Title: Plasmodium falciparum Uncharacterized protein (PF3D7_1453200)

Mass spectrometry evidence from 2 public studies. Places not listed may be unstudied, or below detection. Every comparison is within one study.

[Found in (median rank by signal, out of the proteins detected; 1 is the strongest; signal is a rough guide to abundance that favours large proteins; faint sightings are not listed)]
- cultured cells (Plasmodium falciparum with Homo sapiens) | rank 1200 of 2600 (1 study)
- cultured cells | rank 2600 of 4100 (1 study)
- gametocytes | rank 2900 of 4700 (1 study)